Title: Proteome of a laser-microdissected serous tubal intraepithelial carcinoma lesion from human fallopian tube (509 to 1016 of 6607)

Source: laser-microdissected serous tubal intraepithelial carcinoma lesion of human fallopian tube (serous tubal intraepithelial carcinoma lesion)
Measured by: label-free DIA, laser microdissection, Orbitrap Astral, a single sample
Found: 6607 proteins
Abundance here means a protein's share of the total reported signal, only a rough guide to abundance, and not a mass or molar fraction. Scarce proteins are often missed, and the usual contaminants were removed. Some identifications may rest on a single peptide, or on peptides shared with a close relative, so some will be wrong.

Gene,Protein,Share (ppm)
CYC1,"Cytochrome c1, heme protein, mitochondrial",340
SEC24C,Protein transport protein Sec24C,340
NOP2,28S rRNA (cytosine(4447)-C(5))-methyltransferase,340
SF3B1,Splicing factor 3B subunit 1,340
IMMT,MICOS complex subunit MIC60,340
PPA2,"Inorganic pyrophosphatase 2, mitochondrial",340
PGD,"6-phosphogluconate dehydrogenase, decarboxylating",340
CCT5,T-complex protein 1 subunit epsilon,340
SF3A1,Splicing factor 3A subunit 1,340
PAICS,Bifunctional phosphoribosylaminoimidazole carboxylase/phosphoribosylaminoimidazole succinocarboxamide synthetase,340
PSMB3,Proteasome subunit beta type-3,340
EWSR1,RNA-binding protein EWS,340
ACADVL,"Very long-chain specific acyl-CoA dehydrogenase, mitochondrial",340
PABPC4,Polyadenylate-binding protein 4,330
ATP1B1,Sodium/potassium-transporting ATPase subunit beta-1,330
PSMD3,26S proteasome non-ATPase regulatory subunit 3,330
TCP1,T-complex protein 1 subunit alpha,330
RBM25,RNA-binding protein 25,330
NIBAN2,Protein Niban 2,330
GART,Trifunctional purine biosynthetic protein adenosine-3,330
ST13,Hsc70-interacting protein,330
SPR,Sepiapterin reductase,330
RCC1,Regulator of chromosome condensation,330
TXNDC17,Thioredoxin domain-containing protein 17,330
IFI16,Gamma-interferon-inducible protein 16,330
FKBP3,Peptidyl-prolyl cis-trans isomerase FKBP3,330
NACA,"Nascent polypeptide-associated complex subunit alpha, muscle-specific form",330
ATP2A2,Sarcoplasmic/endoplasmic reticulum calcium ATPase 2,330
TST,Thiosulfate sulfurtransferase,320
CHD4,Chromodomain-helicase-DNA-binding protein 4,320
NDUFB4,NADH dehydrogenase [ubiquinone] 1 beta subcomplex subunit 4,320
ECH1,"Delta(3,5)-Delta(2,4)-dienoyl-CoA isomerase, mitochondrial",320
UPF1,Regulator of nonsense transcripts 1,320
TCEAL4,Transcription elongation factor A protein-like 4,320
HSD17B4,Peroxisomal multifunctional enzyme type 2,320
MRE11,Double-strand break repair protein MRE11,320
SLIRP,"SRA stem-loop-interacting RNA-binding protein, mitochondrial",320
CUTA,Protein CutA,320
TLN1,Talin-1,320
RPL29,Large ribosomal subunit protein eL29,320
LGALS7,Galectin-7,320
DPYSL2,Dihydropyrimidinase-related protein 2,320
OVGP1,Oviduct-specific glycoprotein,320
HMGB3,High mobility group protein B3,310
NDUFS3,"NADH dehydrogenase [ubiquinone] iron-sulfur protein 3, mitochondrial",310
EIF4A2,Eukaryotic initiation factor 4A-II,310
HNRNPF,Heterogeneous nuclear ribonucleoprotein F,310
RPL35A,Large ribosomal subunit protein eL33,310
DYNC1H1,Cytoplasmic dynein 1 heavy chain 1,310
RBM39,RNA-binding protein 39,310
DDX6,Probable ATP-dependent RNA helicase DDX6,310
PPP2R1A,Serine/threonine-protein phosphatase 2A 65 kDa regulatory subunit A alpha isoform,310
PSMA3,Proteasome subunit alpha type-3,310
EFTUD2,116 kDa U5 small nuclear ribonucleoprotein component,300
RPRD1B,Regulation of nuclear pre-mRNA domain-containing protein 1B,300
UBTF,Nucleolar transcription factor 1,300
RSAD2,S-adenosylmethionine-dependent nucleotide dehydratase RSAD2,300
AK4,"Adenylate kinase 4, mitochondrial",300
RTCB,RNA-splicing ligase RtcB homolog,300
RSL1D1,Ribosomal L1 domain-containing protein 1,300
NUP205,Nuclear pore complex protein Nup205,300
VPS4B,Vacuolar protein sorting-associated protein 4B,300
YWHAQ,14-3-3 protein theta,300
NDUFS1,"NADH-ubiquinone oxidoreductase 75 kDa subunit, mitochondrial",300
RPS24,Small ribosomal subunit protein eS24,300
PSMB2,Proteasome subunit beta type-2,300
RALA,Ras-related protein Ral-A,300
NAP1L4,Nucleosome assembly protein 1-like 4,300
CPSF6,Cleavage and polyadenylation specificity factor subunit 6,300
RPS17,Small ribosomal subunit protein eS17,300
NDUFA10,"NADH dehydrogenase [ubiquinone] 1 alpha subcomplex subunit 10, mitochondrial",300
PRMT1,Protein arginine N-methyltransferase 1,300
AKR7A2,Aflatoxin B1 aldehyde reductase member 2,300
SP100,Nuclear autoantigen Sp-100,300
PDHA1,"Pyruvate dehydrogenase E1 component subunit alpha, somatic form, mitochondrial",300
SEC23B,Protein transport protein Sec23B,300
CCDC6,Coiled-coil domain-containing protein 6,300
RBM8A,RNA-binding protein 8A,290
MAGOH/MAGOHB,Protein mago nashi homolog,290
SNCG,Gamma-synuclein,290
ACSL5,Long-chain-fatty-acid--CoA ligase 5,290
NUP93,Nuclear pore complex protein Nup93,290
ANXA7,Annexin A7,290
DDX3X,ATP-dependent RNA helicase DDX3X,290
DCXR,L-xylulose reductase,290
EIF3C,Eukaryotic translation initiation factor 3 subunit C,290
MTCH2,Mitochondrial carrier homolog 2,290
NUCKS1,Nuclear ubiquitous casein and cyclin-dependent kinase substrate 1,290
NOLC1,Nucleolar and coiled-body phosphoprotein 1,290
PPM1G,Protein phosphatase 1G,290
POF1B,Protein POF1B,290
EPRS1,Bifunctional glutamate/proline--tRNA ligase,290
PGRMC2,Membrane-associated progesterone receptor component 2,290
NAP1L1,Nucleosome assembly protein 1-like 1,290
PSMC2,26S proteasome regulatory subunit 7,290
SRP9,Signal recognition particle 9 kDa protein,290
ADH5,Alcohol dehydrogenase class-3,290
CDC5L,Cell division cycle 5-like protein,290
SPTBN1,"Spectrin beta chain, non-erythrocytic 1",290
ALDH5A1,"Succinate-semialdehyde dehydrogenase, mitochondrial",290
STAT1,Signal transducer and activator of transcription 1-alpha/beta,290
EPS8L2,Epidermal growth factor receptor kinase substrate 8-like protein 2,290
ZYX,Zyxin,280
UQCRC2,"Cytochrome b-c1 complex subunit 2, mitochondrial",280
RAB11B,Ras-related protein Rab-11B,280
PYGB,"Glycogen phosphorylase, brain form",280
RAB2A,Ras-related protein Rab-2A,280
CARM1,Histone-arginine methyltransferase CARM1,280
CLDN3,Claudin-3,280
DDX5,Probable ATP-dependent RNA helicase DDX5,280
ATP5PB,"ATP synthase peripheral stalk subunit b, mitochondrial",280
MATR3,Matrin-3,280
ALCAM,CD166 antigen,280
MYADM,Myeloid-associated differentiation marker,280
SNRNP40,U5 small nuclear ribonucleoprotein 40 kDa protein,280
EIF3B,Eukaryotic translation initiation factor 3 subunit B,280
COPB1,Coatomer subunit beta,280
COX4I1,"Cytochrome c oxidase subunit 4 isoform 1, mitochondrial",280
SF3A3,Splicing factor 3A subunit 3,280
EPHX1,Epoxide hydrolase 1,280
PRXL2A,Peroxiredoxin-like 2A,280
KPNB1,Importin subunit beta-1,280
PSMB6,Proteasome subunit beta type-6,280
PDHB,"Pyruvate dehydrogenase E1 component subunit beta, mitochondrial",280
LTA4H,Leukotriene A-4 hydrolase,280
SCRIB,Protein scribble homolog,280
PRPF8,Pre-mRNA-processing-splicing factor 8,270
UBE2N,Ubiquitin-conjugating enzyme E2 N,270
NIT2,Omega-amidase NIT2,270
HYOU1,Hypoxia up-regulated protein 1,270
PSMA5,Proteasome subunit alpha type-5,270
PGM2L1,"Glucose 1,6-bisphosphate synthase",270
SEPTIN7,Septin-7,270
EIF3G,Eukaryotic translation initiation factor 3 subunit G,270
RBBP4,Histone-binding protein RBBP4,270
DERL1,Derlin-1,270
NPEPPS,Puromycin-sensitive aminopeptidase,270
HNRNPA0,Heterogeneous nuclear ribonucleoprotein A0,270
DDB1,DNA damage-binding protein 1,270
FKBP1A,Peptidyl-prolyl cis-trans isomerase FKBP1A,270
LCP1,Plastin-2,270
TPR,Nucleoprotein TPR,270
UBE2E2,Ubiquitin-conjugating enzyme E2 E2,270
PDCD6,Programmed cell death protein 6,270
HNRNPUL1,Heterogeneous nuclear ribonucleoprotein U-like protein 1,270
DEK,Protein DEK,270
RARS1,"Arginine--tRNA ligase, cytoplasmic",270
SEC61B,Protein transport protein Sec61 subunit beta,270
TUBB6,Tubulin beta-6 chain,270
COLGALT1,Procollagen galactosyltransferase 1,270
XPO1,Exportin-1,270
UBE2D3,Ubiquitin-conjugating enzyme E2 D3,270
TCERG1,Transcription elongation regulator 1,270
PSME2,Proteasome activator complex subunit 2,260
MYOF,Myoferlin,260
CDH1,Cadherin-1,260
AHSA1,Activator of 90 kDa heat shock protein ATPase homolog 1,260
LMAN1,Protein ERGIC-53,260
RPS11,Small ribosomal subunit protein uS17,260
DDX21,Nucleolar RNA helicase 2,260
CADM1,Cell adhesion molecule 1,260
RNPS1,RNA-binding protein with serine-rich domain 1,260
CYRIB,CYFIP-related Rac1 interactor B,260
MRPL12,Large ribosomal subunit protein bL12m,260
ACIN1,Apoptotic chromatin condensation inducer in the nucleus,260
RRBP1,Ribosome-binding protein 1,260
RAB5C,Ras-related protein Rab-5C,260
MBOAT7,Membrane-bound acylglycerophosphatidylinositol O-acyltransferase MBOAT7,260
TARDBP,TAR DNA-binding protein 43,260
TOR1AIP1,Torsin-1A-interacting protein 1,260
ISOC1,Isochorismatase domain-containing protein 1,250
GALM,Galactose mutarotase,250
HNRNPH1,Heterogeneous nuclear ribonucleoprotein H,250
CLU,Clusterin,250
RPL3,Large ribosomal subunit protein uL3,250
CHCHD3,MICOS complex subunit MIC19,250
MOB1B/MOB1A,MOB kinase activator 1B,250
DAD1,Dolichyl-diphosphooligosaccharide--protein glycosyltransferase subunit DAD1,250
TNPO1,Transportin-1,250
NDUFA5,NADH dehydrogenase [ubiquinone] 1 alpha subcomplex subunit 5,250
SUCLG2,"Succinate--CoA ligase [GDP-forming] subunit beta, mitochondrial",250
RPL17,Large ribosomal subunit protein uL22,250
COL1A1,Collagen alpha-1(I) chain,250
VAPB,Vesicle-associated membrane protein-associated protein B/C,250
GSN,Gelsolin,250
MAPRE1,Microtubule-associated protein RP/EB family member 1,250
SEPTIN2,Septin-2,250
USP5,Ubiquitin carboxyl-terminal hydrolase 5,250
RALYL,RNA-binding Raly-like protein,250
NDUFB10,NADH dehydrogenase [ubiquinone] 1 beta subcomplex subunit 10,250
SMARCB1,SWI/SNF-related matrix-associated actin-dependent regulator of chromatin subfamily B member 1,250
NAT10,RNA cytidine acetyltransferase,250
GLOD4,Glyoxalase domain-containing protein 4,250
RPL31,Large ribosomal subunit protein eL31,250
PUF60,Poly(U)-binding-splicing factor PUF60,250
AKR1D1,Aldo-keto reductase family 1 member D1,250
SAMM50,Sorting and assembly machinery component 50 homolog,250
MAT2B,Methionine adenosyltransferase 2 subunit beta,250
BCAS2,Pre-mRNA-splicing factor SPF27,250
LARS1,"Leucine--tRNA ligase, cytoplasmic",240
EIF2S1,Eukaryotic translation initiation factor 2 subunit 1,240
DNPEP,Aspartyl aminopeptidase,240
MAOB,Amine oxidase [flavin-containing] B,240
PCNP,PEST proteolytic signal-containing nuclear protein,240
DNM2,Dynamin-2,240
IMPA1,Inositol monophosphatase 1,240
IGHA1,Immunoglobulin heavy constant alpha 1,240
PSMC5,26S proteasome regulatory subunit 8,240
APMAP,Adipocyte plasma membrane-associated protein,240
UFM1,Ubiquitin-fold modifier 1,240
SEC22B,Vesicle-trafficking protein SEC22b,240
STT3A,Dolichyl-diphosphooligosaccharide--protein glycosyltransferase subunit STT3A,240
SAR1A,Small COPII coat GTPase SAR1A,240
TCEA1,Transcription elongation factor A protein 1,240
CPSF7,Cleavage and polyadenylation specificity factor subunit 7,240
EIF5,Eukaryotic translation initiation factor 5,240
NDUFB9,NADH dehydrogenase [ubiquinone] 1 beta subcomplex subunit 9,240
NARS1,"Asparagine--tRNA ligase, cytoplasmic",240
MTA2,Metastasis-associated protein MTA2,240
SEC11A,Signal peptidase complex catalytic subunit SEC11A,240
NFIB,Nuclear factor 1 B-type,240
DLD,"Dihydrolipoyl dehydrogenase, mitochondrial",240
LSM6,U6 snRNA-associated Sm-like protein LSm6,240
CLIC4,Chloride intracellular channel protein 4,240
CSNK2A1,Casein kinase II subunit alpha,240
ETF1,Eukaryotic peptide chain release factor subunit 1,230
BRD10,Uncharacterized bromodomain-containing protein 10,230
EIF3F,Eukaryotic translation initiation factor 3 subunit F,230
MAPK13,Mitogen-activated protein kinase 13,230
QTRT1,Queuine tRNA-ribosyltransferase catalytic subunit 1,230
CPNE1,Copine-1,230
RBM10,RNA-binding protein 10,230
DNM1L,Dynamin-1-like protein,230
HSPA4,Heat shock 70 kDa protein 4,230
TFAM,"Transcription factor A, mitochondrial",230
PALM3,Paralemmin-3,230
CTNNB1,Catenin beta-1,230
TRIR,Telomerase RNA component interacting RNase,230
CACNG6,Voltage-dependent calcium channel gamma-6 subunit,230
RPL39/RPL39P5,Large ribosomal subunit protein eL39,230
NUP107,Nuclear pore complex protein Nup107,230
ATP5MF,"ATP synthase F(0) complex subunit f, mitochondrial",230
FARSB,Phenylalanine--tRNA ligase beta subunit,230
RRS1,Ribosome biogenesis regulatory protein homolog,230
PTGES3,Prostaglandin E synthase 3,230
NACC1,Nucleus accumbens-associated protein 1,230
SFN,14-3-3 protein sigma,230
SPCS1,Signal peptidase complex subunit 1,230
DDX46,Probable ATP-dependent RNA helicase DDX46,230
QARS1,Glutamine--tRNA ligase,230
ACLY,ATP-citrate synthase,230
SNRPA,U1 small nuclear ribonucleoprotein A,230
NAGK,N-acetyl-D-glucosamine kinase,230
WDR18,WD repeat-containing protein 18,230
HDGFL2,Hepatoma-derived growth factor-related protein 2,230
TBCA,Tubulin-specific chaperone A,230
ALDH7A1,Alpha-aminoadipic semialdehyde dehydrogenase,230
IPO7,Importin-7,230
CAPZA2,F-actin-capping protein subunit alpha-2,230
AP2B1,AP-2 complex subunit beta,230
IARS2,"Isoleucine--tRNA ligase, mitochondrial",230
CSE1L,Exportin-2,230
EIF3H,Eukaryotic translation initiation factor 3 subunit H,230
SEPTIN9,Septin-9,220
LYZ,Lysozyme C,220
HIBADH,"3-hydroxyisobutyrate dehydrogenase, mitochondrial",220
TOP2B,DNA topoisomerase 2-beta,220
PRPF6,Pre-mRNA-processing factor 6,220
ESD,S-formylglutathione hydrolase,220
PRPF40A,Pre-mRNA-processing factor 40 homolog A,220
CAPG,Macrophage-capping protein,220
COPB2,Coatomer subunit beta',220
CNP,"2',3'-cyclic-nucleotide 3'-phosphodiesterase",220
FAM98B,Protein FAM98B,220
TSTD1,Thiosulfate:glutathione sulfurtransferase,220
CBR1,Carbonyl reductase [NADPH] 1,220
DDX1,ATP-dependent RNA helicase DDX1,220
FASN,Fatty acid synthase,220
C3,Complement C3,220
DTYMK,Thymidylate kinase,220
EIF3A,Eukaryotic translation initiation factor 3 subunit A,220
CSTF2,Cleavage stimulation factor subunit 2,220
MGST3,"Glutathione S-transferase 3, mitochondrial",220
TMED5,Transmembrane emp24 domain-containing protein 5,220
DIABLO,Diablo IAP-binding mitochondrial protein,220
MYH10,Myosin-10,220
NASP,Nuclear autoantigenic sperm protein,220
FKBP5,Peptidyl-prolyl cis-trans isomerase FKBP5,220
SLC27A1,Long-chain fatty acid transport protein 1,220
STOML2,"Stomatin-like protein 2, mitochondrial",220
ASAH1,Acid ceramidase,220
GPLD1,Phosphatidylinositol-glycan-specific phospholipase D,220
SRPRA,Signal recognition particle receptor subunit alpha,220
DPP3,Dipeptidyl peptidase 3,220
SLC25A6,ADP/ATP translocase 3,210
GBE1,"1,4-alpha-glucan-branching enzyme",210
APOC3,Apolipoprotein C-III,210
XPO7,Exportin-7,210
PSMD2,26S proteasome non-ATPase regulatory subunit 2,210
PFKL,"ATP-dependent 6-phosphofructokinase, liver type",210
PAPSS1,Bifunctional 3'-phosphoadenosine 5'-phosphosulfate synthase 1,210
AP2S1,AP-2 complex subunit sigma,210
LAP3,Cytosol aminopeptidase,210
ECI1,"Enoyl-CoA delta isomerase 1, mitochondrial",210
NUTF2,Nuclear transport factor 2,210
ACTG2,"Actin, gamma-enteric smooth muscle",210
PSMD8,26S proteasome non-ATPase regulatory subunit 8,210
RNASET2,Ribonuclease T2,210
SLFN5,Schlafen family member 5,210
LONP1,"Lon protease homolog, mitochondrial",210
LYPLA1,Acyl-protein thioesterase 1,210
HK1,Hexokinase-1,210
APOO,MICOS complex subunit MIC26,210
EIF2S2,Eukaryotic translation initiation factor 2 subunit 2,210
AIP,AH receptor-interacting protein,210
NUP88,Nuclear pore complex protein Nup88,210
TEX10,Testis-expressed protein 10,210
CCDC7,Coiled-coil domain-containing protein 7,210
CPNE3,Copine-3,210
DPP7,Dipeptidyl peptidase 2,210
PPP1CA,Serine/threonine-protein phosphatase PP1-alpha catalytic subunit,210
CAD,Multifunctional protein CAD,210
RPL23,Large ribosomal subunit protein uL14,210
OSBP,Oxysterol-binding protein 1,210
ARPC5L,Actin-related protein 2/3 complex subunit 5-like protein,210
APOA1,Apolipoprotein A-I,210
JPT2,Jupiter microtubule associated homolog 2,200
TMX1,Thioredoxin-related transmembrane protein 1,200
IDH3A,"Isocitrate dehydrogenase [NAD] subunit alpha, mitochondrial",200
ALDH4A1,"Delta-1-pyrroline-5-carboxylate dehydrogenase, mitochondrial",200
GTPBP4,GTP-binding protein 4,200
OGDH,2-oxoglutarate dehydrogenase complex component E1,200
TBL3,Transducin beta-like protein 3,200
DHX33,ATP-dependent RNA helicase DHX33,200
RBM4,RNA-binding protein 4,200
SON,Protein SON,200
SERPINB1,Leukocyte elastase inhibitor,200
GALK1,Galactokinase,200
EIF4G1,Eukaryotic translation initiation factor 4 gamma 1,200
MX1,Interferon-induced GTP-binding protein Mx1,200
PDXK,Pyridoxal kinase,200
UQCRC1,"Cytochrome b-c1 complex subunit 1, mitochondrial",200
GNL3,Guanine nucleotide-binding protein-like 3,200
DUSP23,Dual specificity protein phosphatase 23,200
FAM162A,Protein FAM162A,200
CDC73,Parafibromin,200
TNPO3,Transportin-3,200
GCN1,Stalled ribosome sensor GCN1,200
ARF3/ARF1,ADP-ribosylation factor 3,200
HSD17B12,Very-long-chain 3-oxoacyl-CoA reductase,200
PHF5A,PHD finger-like domain-containing protein 5A,200
PRDX4,Peroxiredoxin-4,200
NELFE,Negative elongation factor E,200
SF1,Splicing factor 1,200
IGKC,Immunoglobulin kappa constant,200
MSH6,DNA mismatch repair protein Msh6,200
RANBP3,Ran-binding protein 3,200
MAL2,Protein MAL2,200
PFKP,"ATP-dependent 6-phosphofructokinase, platelet type",200
NUP210,Nuclear pore membrane glycoprotein 210,200
FH,"Fumarate hydratase, mitochondrial",200
EML2,Echinoderm microtubule-associated protein-like 2,200
CIRBP,Cold-inducible RNA-binding protein,200
SERPINA1,Alpha-1-antitrypsin,200
ARF6,ADP-ribosylation factor 6,200
EIF3K,Eukaryotic translation initiation factor 3 subunit K,200
TOMM34,Mitochondrial import receptor subunit TOM34,200
BZW2,eIF5-mimic protein 1,200
NUDT5,ADP-sugar pyrophosphatase,200
HSPA2,Heat shock-related 70 kDa protein 2,200
ARCN1,Coatomer subunit delta,200
SHTN1,Shootin-1,190
LUM,Lumican,190
RPF2,Ribosome production factor 2 homolog,190
CYFIP1,Cytoplasmic FMR1-interacting protein 1,190
PSMD11,26S proteasome non-ATPase regulatory subunit 11,190
ABHD11,sn-1-specific diacylglycerol lipase ABHD11,190
EPPK1,Epiplakin,190
GNAS,Guanine nucleotide-binding protein G(s) subunit alpha isoforms XLas,190
SMS,Spermine synthase,190
RANBP2,E3 SUMO-protein ligase RanBP2,190
SORBS3,Vinexin,190
NUDCD1,NudC domain-containing protein 1,190
DNAJB1,DnaJ homolog subfamily B member 1,190
EMD,Emerin,190
PTGS1,Prostaglandin G/H synthase 1,190
PSMD14,26S proteasome non-ATPase regulatory subunit 14,190
TMEM43,Transmembrane protein 43,190
ATAD3A,ATPase family AAA domain-containing protein 3A,190
DDX42,ATP-dependent RNA helicase DDX42,190
EML4,Echinoderm microtubule-associated protein-like 4,190
ADD3,Gamma-adducin,190
CD74,HLA class II histocompatibility antigen gamma chain,190
GFPT1,Glutamine--fructose-6-phosphate aminotransferase [isomerizing] 1,190
VDAC3,Non-selective voltage-gated ion channel VDAC3,190
LAMP2,Lysosome-associated membrane glycoprotein 2,190
ITGB4,Integrin beta-4,190
SAE1,SUMO-activating enzyme subunit 1,190
HLA-DRA,"HLA class II histocompatibility antigen, DR alpha chain",190
RAB1A,Ras-related protein Rab-1A,190
EIF3D,Eukaryotic translation initiation factor 3 subunit D,190
RPN2,Dolichyl-diphosphooligosaccharide--protein glycosyltransferase subunit 2,190
PPP4C,Serine/threonine-protein phosphatase 4 catalytic subunit,190
MAT2A,S-adenosylmethionine synthase isoform type-2,190
MOGS,Mannosyl-oligosaccharide glucosidase,190
DAZAP1,DAZ-associated protein 1,190
MCTS1,Malignant T-cell-amplified sequence 1,190
ERP44,Endoplasmic reticulum resident protein 44,190
SMARCA4,SWI/SNF-related matrix-associated actin-dependent regulator of chromatin subfamily A member 4,190
TMED4,Transmembrane emp24 domain-containing protein 4,190
SRRM1,Serine/arginine repetitive matrix protein 1,190
ARPC2,Actin-related protein 2/3 complex subunit 2,190
UGDH,UDP-glucose 6-dehydrogenase,190
OSTF1,Osteoclast-stimulating factor 1,190
ZC3H4,Zinc finger CCCH domain-containing protein 4,180
CTTN,Src substrate cortactin,180
SERPINC1,Antithrombin-III,180
NDUFA7,NADH dehydrogenase [ubiquinone] 1 alpha subcomplex subunit 7,180
MEPCE,7SK snRNA methylphosphate capping enzyme,180
NNT,"NAD(P) transhydrogenase, mitochondrial",180
SHMT2,"Serine hydroxymethyltransferase, mitochondrial",180
EIF1B/EIF1,Eukaryotic translation initiation factor 1b,180
RCN2,Reticulocalbin-2,180
MAP1S,Microtubule-associated protein 1S,180
RPL30,Large ribosomal subunit protein eL30,180
ALDH9A1,4-trimethylaminobutyraldehyde dehydrogenase,180
PNN,Pinin,180
UBR4,E3 ubiquitin-protein ligase UBR4,180
SNRPB2,U2 small nuclear ribonucleoprotein B'',180
MCM5,DNA replication licensing factor MCM5,180
A2ML1,Alpha-2-macroglobulin-like protein 1,180
ACTA1,"Actin, alpha skeletal muscle",180
AIMP1,Aminoacyl tRNA synthase complex-interacting multifunctional protein 1,180
PRPF19,Pre-mRNA-processing factor 19,180
CALU,Calumenin,180
CYB5R3,NADH-cytochrome b5 reductase 3,180
ANK3,Ankyrin-3,180
VPS35,Vacuolar protein sorting-associated protein 35,180
RECQL,ATP-dependent DNA helicase Q1,180
NDUFS8,"NADH dehydrogenase [ubiquinone] iron-sulfur protein 8, mitochondrial",180
TXNDC5,Thioredoxin domain-containing protein 5,180
NUP153,Nuclear pore complex protein Nup153,180
SSR3,Translocon-associated protein subunit gamma,180
LCLAT1,Lysocardiolipin acyltransferase 1,180
SDHA,"Succinate dehydrogenase [ubiquinone] flavoprotein subunit, mitochondrial",180
CBR3,Carbonyl reductase [NADPH] 3,180
CREB1,Cyclic AMP-responsive element-binding protein 1,180
CMAS,N-acylneuraminate cytidylyltransferase,180
ADD1,Alpha-adducin,180
BACC1,BPTF-associated chromatin complex component 1,180
REEP5,Receptor expression-enhancing protein 5,180
NDUFV1,"NADH dehydrogenase [ubiquinone] flavoprotein 1, mitochondrial",180
PSMD13,26S proteasome non-ATPase regulatory subunit 13,180
HDLBP,Vigilin,180
ITGAV,Integrin alpha-V,180
PSIP1,PC4 and SFRS1-interacting protein,180
KPNA4,Importin subunit alpha-3,180
NUP155,Nuclear pore complex protein Nup155,180
DNAJC8,DnaJ homolog subfamily C member 8,180
ATP5MK,"ATP synthase F(0) complex subunit k, mitochondrial",180
PSMB7,Proteasome subunit beta type-7,180
SNW1,SNW domain-containing protein 1,180
MTDH,Protein LYRIC,180
PITRM1,"Presequence protease, mitochondrial",180
MSH2,DNA mismatch repair protein Msh2,180
CD2AP,CD2-associated protein,180
SH3BGRL,Adapter SH3BGRL,180
NDUFS7,"NADH dehydrogenase [ubiquinone] iron-sulfur protein 7, mitochondrial",180
NDUFB8,"NADH dehydrogenase [ubiquinone] 1 beta subcomplex subunit 8, mitochondrial",180
SF3B6,Splicing factor 3B subunit 6,170
PUS7,Pseudouridylate synthase 7 homolog,170
PRAF2,PRA1 family protein 2,170
ISYNA1,Inositol-3-phosphate synthase 1,170
AFDN,Afadin,170
FLOT1,Flotillin-1,170
POR,NADPH--cytochrome P450 reductase,170
DCTN2,Dynactin subunit 2,170
ASH2L,Set1/Ash2 histone methyltransferase complex subunit ASH2,170
XRCC1,DNA repair protein XRCC1,170
TARS1,"Threonine--tRNA ligase 1, cytoplasmic",170
ERLIN2,Erlin-2,170
FDPS,Farnesyl pyrophosphate synthase,170
SRSF5,Serine/arginine-rich splicing factor 5,170
PLGRKT,Plasminogen receptor (KT),170
PITHD1,PITH domain-containing protein 1,170
CPSF1,Cleavage and polyadenylation specificity factor subunit 1,170
ERMP1,Endoplasmic reticulum metallopeptidase 1,170
GNL1,Guanine nucleotide-binding protein-like 1,170
PRPF4,U4/U6 small nuclear ribonucleoprotein Prp4,170
STRAP,Serine-threonine kinase receptor-associated protein,170
UTP3,Something about silencing protein 10,170
SMARCD2,SWI/SNF-related matrix-associated actin-dependent regulator of chromatin subfamily D member 2,170
SLC4A2,Anion exchange protein 2,170
ARMC10,Armadillo repeat-containing protein 10,170
MSI2,RNA-binding protein Musashi homolog 2,170
FXR1,RNA-binding protein FXR1,170
MTX2,Metaxin-2,170
RBM47,RNA-binding protein 47,170
LRRC59,Leucine-rich repeat-containing protein 59,170
GPX1,Glutathione peroxidase 1,170
RANBP1,Ran-specific GTPase-activating protein,170
ATP5F1D,"ATP synthase F(1) complex subunit delta, mitochondrial",170
PSMD1,26S proteasome non-ATPase regulatory subunit 1,170
URB1,Nucleolar pre-ribosomal-associated protein 1,170
PMVK,Phosphomevalonate kinase,170
MT-CYB,Cytochrome b,170
RCN1,Reticulocalbin-1,170
AP2A1,AP-2 complex subunit alpha-1,170